## Brain proteins after conditional knockout of Ctage5/Mea6 in 14-day-old mice

cTAGE5, also called MEA6, works at ER exit sites to help load cargo into COPII vesicles for transport from the endoplasmic reticulum to the Golgi. Here it was deleted specifically in the brain, and whole brains from knockout and wild-type mice were compared at postnatal day 14. Mutations in this gene have been linked to Fahr's disease, a disorder of brain calcification.

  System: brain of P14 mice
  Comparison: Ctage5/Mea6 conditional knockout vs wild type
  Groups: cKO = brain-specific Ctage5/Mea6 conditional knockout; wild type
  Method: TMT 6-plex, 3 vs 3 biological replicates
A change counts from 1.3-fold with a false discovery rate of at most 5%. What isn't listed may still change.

Of 3468 proteins compared, 5 were higher and 2 lower in “cKO” than in “wild type”.

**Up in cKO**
Insulin-like growth factor-binding protein 7 (Igfbp7): 2.4x, 3/3 agree, q=0.0001; Histone H2A type 1-H (H2ac12/Hist1h2af/H2ac25): 1.4x, 3/3 agree, q=0.03; Renin receptor (Atp6ap2): 1.3x, 3/3 agree, q=0.01; SPARC-like protein 1 (Sparcl1): 1.3x, 3/3 agree, q=0.002; Testican-2 (Spock2): 1.3x, 3/3 agree, q=0.02.

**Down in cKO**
Vesicular integral-membrane protein VIP36 (Lman2): 1.7x, 3/3 agree, q=0.0001; Complexin-3 (Cplx3/Cplx4): 1.3x, 3/3 agree, q=0.02.

Few proteins changed. Among those higher in the knockout are IGFBP7 and SPARCL1. SPARCL1 is secreted by astrocytes, in line with the astrocyte activation that the deletion causes. VIP36 (LMAN2), a cargo receptor that cycles between the ER and Golgi, is lower, which fits a defect in early secretory trafficking.